## NDR1/HIN1-like protein 1 (VIT_08s0007g02350), Vitis vinifera [A5ALF3]

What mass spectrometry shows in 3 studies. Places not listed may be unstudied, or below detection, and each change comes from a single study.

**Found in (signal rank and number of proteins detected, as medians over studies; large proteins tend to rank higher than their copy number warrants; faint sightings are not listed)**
- leaf petiole  no. 770 of 3900 (1 study)
- berry skin (Vitis vinifera with Vitis labrusca)  no. 370 of 820 (1 study)
- leaf petiole (Vitis vinifera with Grapevine red blotch virus)  no. 860 of 4000 (1 study)
- berry skin  no. 510 of 1000 (1 study)
- berry mesocarp  no. 690 of 1400 (1 study)
- berry skin (Vitis vinifera with Vitis berlandieri with Vitis riparia)  no. 600 of 1000 (1 study)

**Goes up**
- berry mesocarp of Niagara Rosada grapevine; veraison vs pre-veraison: 2.3× (n=3)
- berry mesocarp of Niagara Rosada grapevine; post-veraison vs pre-veraison: 2.1× (n=3)